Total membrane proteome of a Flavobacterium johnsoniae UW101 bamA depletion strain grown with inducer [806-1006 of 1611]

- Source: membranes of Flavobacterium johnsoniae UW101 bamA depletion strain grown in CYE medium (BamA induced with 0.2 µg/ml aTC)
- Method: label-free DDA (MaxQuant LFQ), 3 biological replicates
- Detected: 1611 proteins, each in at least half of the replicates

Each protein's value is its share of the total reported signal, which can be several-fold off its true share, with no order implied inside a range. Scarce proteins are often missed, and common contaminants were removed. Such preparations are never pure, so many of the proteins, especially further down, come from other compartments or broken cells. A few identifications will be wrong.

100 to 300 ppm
- acpP Acyl carrier protein
- argF N-succinylornithine carbamoyltransferase
- bioB Biotin synthase
- carA Carbamoyl phosphate synthase small chain
- ctaA Heme A synthase
- engB Probable GTP-binding protein EngB
- fabV Enoyl-[acyl-carrier-protein] reductase [NADH]
- Fjoh_0011 Uridine kinase
- Fjoh_0048 Transketolase domain protein
- Fjoh_0067 Thioesterase superfamily protein
- Fjoh_0091 TonB-dependent receptor
- Fjoh_0102 Peptidase, family S33 unassigned peptidases
- Fjoh_0168 Aldo/keto reductase
- Fjoh_0193 Thioesterase
- Fjoh_0198 Putative auto-transporter adhesin head GIN domain-containing protein
- Fjoh_0235 Hydrolase or acyltransferase (Alpha/beta hydrolase superfamily)-like protein
- Fjoh_0245 Membrane bound O-acyl transferase, MBOAT family protein
- Fjoh_0257 ABC transporter related
- Fjoh_0266 Phosphohexomutase
- Fjoh_0279 FAD dependent oxidoreductase
- Fjoh_0282 KpsF/GutQ family protein
- Fjoh_0336 UDP-N-acetylmuramyl pentapeptide phosphotransferase/UDP-N-acetylglucosamine-1-phosphate transferase
- Fjoh_0337 NAD-dependent epimerase/dehydratase
- Fjoh_0343 Candidate beta-glycosyltransferase Glycosyltransferase family 2
- Fjoh_0348 Cupin domain-containing protein
- Fjoh_0354 dTDP-glucose 4,6-dehydratase
- Fjoh_0410 AAA ATPase, central domain protein
- Fjoh_0414 Cytoplasmic peptidoglycan synthetase domain protein
- Fjoh_0429 Peptidase family M3 Oligopeptidase A
- Fjoh_0451 SprT-like domain-containing protein
- Fjoh_0453 Short-chain dehydrogenase/reductase SDR
- Fjoh_0543 histidine kinase
- Fjoh_0554 Candidate GDP-Man: lipid-phosphate beta-mannosyltransferase Glycosyltransferase family 2
- Fjoh_0580 Signal transduction histidine kinase, LytS
- Fjoh_0618 GspD-like type II secretion system secretin protein
- Fjoh_0637 histidine kinase
- Fjoh_0725 Succinylglutamate desuccinylase/aspartoacylase
- Fjoh_0728 Homogentisate 1,2-dioxygenase
- Fjoh_0755 Ribose-phosphate pyrophosphokinase
- Fjoh_0792 Response regulator receiver protein
- Fjoh_0824 starch synthase
- Fjoh_0838 DUF805 domain-containing protein
- Fjoh_0879 Nucleoside recognition domain protein
- Fjoh_0898 Ankyrin
- Fjoh_0903 Predicted collagenase (Porphyromonas type) MEROPS family U32
- Fjoh_0936 Enoyl-CoA hydratase/isomerase
- Fjoh_0937 histidine kinase
- Fjoh_0959 PgPepO oligopeptidase peptidase family M13
- Fjoh_1012 glutamine--tRNA ligase
- Fjoh_1038 Glycosyltransferase family 4
- Fjoh_1048 Ferredoxin
- Fjoh_1052 Polymer-forming cytoskeletal protein
- Fjoh_1070 Lipoprotein-releasing system permease protein
- Fjoh_1095 ABC-2 type transporter, permease component
- Fjoh_1109 Histidine ammonia-lyase
- Fjoh_1153 AAA domain-containing protein
- Fjoh_1177 Hypothetical lipoprotein
- Fjoh_1178 Cysteine desulfurase
- Fjoh_1210 Candidate alpha glycosidase Glycoside hydrolase family 13
- Fjoh_1225 aldehyde dehydrogenase (NAD(+))
- Fjoh_1257 Alpha-ketoglutarate decarboxylase
- Fjoh_1262 Candidate alpha,alpha-trehalase Glycoside hydrolase family 37
- Fjoh_1276 Tetratricopeptide repeat protein
- Fjoh_1279 Phospholipid/glycerol acyltransferase
- Fjoh_1291 Response regulator receiver protein
- Fjoh_1316 Outer membrane protein beta-barrel domain-containing protein
- Fjoh_1340 Ribosomal subunit interface protein
- Fjoh_1350 Acyltransferase 3 domain-containing protein
- Fjoh_1387 Mevalonate kinase-like protein
- Fjoh_1398 Candidate alpha glycosidase Glycoside hydrolase family 13
- Fjoh_1404 Transcriptional regulator, LacI family
- Fjoh_1418 3-hydroxy-3-methylglutaryl coenzyme A reductase
- Fjoh_1435 Hypothetical lipoprotein
- Fjoh_1442 histidine kinase
- Fjoh_1473 Electron transfer flavoprotein, alpha subunit
- Fjoh_1522 DUF3078 domain-containing protein
- Fjoh_1543 Peptidase subfamily M16B-like protein
- Fjoh_1763 DUF445 domain-containing protein
- Fjoh_1784 Polyprenyl synthetase
- Fjoh_1789 Outer membrane protein beta-barrel domain-containing protein
- Fjoh_1827 Peptidase S24/S26A/S26B/S26C domain-containing protein
- Fjoh_1848 Transcriptional regulator
- Fjoh_1875 TonB-dependent receptor
- Fjoh_1932 Acyl-CoA dehydrogenase domain protein
- Fjoh_1935 Sigma 54 modulation protein/ribosomal protein S30EA
- Fjoh_1996 Beta-xylanase
- Fjoh_2031 Histidine kinase internal region
- Fjoh_2036 Hypothetical lipoprotein
- Fjoh_2110 Permease YjgP/YjgQ family protein
- Fjoh_2111 Possible lipoprotein carrier protein LolA
- Fjoh_2131 Cystathionine gamma-synthase
- Fjoh_2199 DNA-binding protein
- Fjoh_2230 DUF4350 domain-containing protein
- Fjoh_2316 histidine kinase
- Fjoh_2343 Integral membrane protein TerC
- Fjoh_2344 Glutamine synthetase
- Fjoh_2379 Peptidoglycan-binding LysM
- Fjoh_2410 HTH OST-type domain-containing protein
- Fjoh_2423 DUF4834 family protein
- Fjoh_2431 SusC-like TonB-dependent receptor
- Fjoh_2432 RagB/SusD domain protein
- Fjoh_2434 Candidate beta-glycosidase Glycoside hydrolase family 16
- Fjoh_2457 DUF6787 domain-containing protein
- Fjoh_2498 Outer membrane protein beta-barrel domain-containing protein
- Fjoh_2499 Hypothetical lipoprotein
- Fjoh_2501 histidine kinase
- Fjoh_2506 DUF1003 domain-containing protein
- Fjoh_2509 Smr domain-containing protein
- Fjoh_2516 Glycosyl transferase family 2
- Fjoh_2619 PASTA domain containing protein
- Fjoh_2620 Pseudouridine synthase
- Fjoh_2711 SusC-like TonB-dependent receptor
- Fjoh_2801 Spermine synthase
- Fjoh_2802 Phospholipid/glycerol acyltransferase
- Fjoh_2806 Phosphoenolpyruvate carboxylase
- Fjoh_2812 3-dehydroquinate synthase
- Fjoh_2837 Uridine phosphorylase
- Fjoh_2839 2OG-Fe(II) oxygenase
- Fjoh_2859 acetate--CoA ligase
- Fjoh_2900 UDP-3-O-(3-hydroxymyristoyl) glucosamine N-acyltransferase
- Fjoh_2905 Metal dependent phosphohydrolase
- Fjoh_2927 Patatin
- Fjoh_3230 Signal transduction histidine kinase, LytS
- Fjoh_3266 Type VI secretion system contractile sheath protein TssC
- Fjoh_3379 Uncharacterized protein
- Fjoh_3411 fumarylacetoacetase
- Fjoh_3413 Agmatine deiminase
- Fjoh_3471 Uncharacterized protein
- Fjoh_3705 Hypothetical lipoprotein
- Fjoh_3841 Carboxypeptidase regulatory-like domain-containing protein
- Fjoh_3882 SusC-like TonB-dependent receptor
- Fjoh_3925 histidine kinase
- Fjoh_3961 ABC transporter related
- Fjoh_3981 Hypothetical lipoprotein
- Fjoh_4062 Na+/H+ antiporter
- Fjoh_4069 Flavodoxin/nitric oxide synthase
- Fjoh_4095 SusC-like TonB-dependent receptor
- Fjoh_4132 Efflux transporter, RND family, MFP subunit
- Fjoh_4280 Short-chain dehydrogenase/reductase SDR
- Fjoh_4288 Uncharacterized protein
- Fjoh_4342 Heat shock protein DnaJ domain protein
- Fjoh_4393 site-specific DNA-methyltransferase (adenine-specific)
- Fjoh_4476 Zeta toxin domain-containing protein
- Fjoh_4487 Nitroreductase
- Fjoh_4512 Transketolase domain protein
- Fjoh_4517 16S rRNA (Guanine(966)-N(2))-methyltransferase RsmD
- Fjoh_4583 Fe-S oxidoreductase-like protein
- Fjoh_4586 Organic solvent tolerance protein OstA-like protein
- Fjoh_4589 N-acetylglucosamine kinase-like protein
- Fjoh_4657 ornithine aminotransferase
- Fjoh_4672 RagB/SusD domain protein
- Fjoh_4677 Virion core protein (Lumpy skin disease virus)-like protein
- Fjoh_4720 Hypothetical lipoprotein
- Fjoh_4747 Prokaryotic RING finger family 4
- Fjoh_4755 acetyl-CoA C-acyltransferase
- Fjoh_4758 OmpH family outer membrane protein
- Fjoh_4760 DUF306 domain-containing protein
- Fjoh_4906 Polynucleotide adenylyltransferase/metal dependent phosphohydrolase
- Fjoh_4922 Plasmid pRiA4b Orf3-like domain-containing protein
- Fjoh_4930 Hypothetical lipoprotein
- Fjoh_4978 Hypothetical lipoprotein
- folE GTP cyclohydrolase 1
- gldE GldE
- gltX Glutamate--tRNA ligase
- glyQS Glycine--tRNA ligase
- grpE Protein GrpE
- guaB Inosine-5-monophosphate dehydrogenase
- hemA1 Glutamyl-tRNA reductase 1
- ileS Isoleucine--tRNA ligase
- katG Catalase-peroxidase
- leuC 3-isopropylmalate dehydratase large subunit
- lipA Lipoyl synthase
- lpxK Tetraacyldisaccharide 4'-kinase
- lysA Diaminopimelate decarboxylase
- lysS Lysine--tRNA ligase
- metG Methionine--tRNA ligase
- mltG Endolytic murein transglycosylase
- mntH Divalent metal cation transporter MntH
- mtgA Biosynthetic peptidoglycan transglycosylase
- nuoE NADH dehydrogenase subunit E
- pgi Glucose-6-phosphate isomerase
- proC Pyrroline-5-carboxylate reductase
- proS Proline--tRNA ligase
- radA DNA repair protein RadA
- remC RemC Candidate alpha-glycosyltransferase Glycosyltransferase family 4
- rimO Ribosomal protein uS12 methylthiotransferase RimO
- rlmN Probable dual-specificity RNA methyltransferase RlmN
- rpsK Small ribosomal subunit protein uS11
- rsmA Ribosomal RNA small subunit methyltransferase A
- rsmG Ribosomal RNA small subunit methyltransferase G
- serC Phosphoserine aminotransferase
- sprE SprE
- sprT SprT
- thiL Thiamine-monophosphate kinase
- tpx Thiol peroxidase
- trmB tRNA (guanine-N(7)-)-methyltransferase
- trpB Tryptophan synthase beta chain
- trpC Indole-3-glycerol phosphate synthase
- valS Valine--tRNA ligase
- ychF Ribosome-binding ATPase YchF
- zwf Glucose-6-phosphate 1-dehydrogenase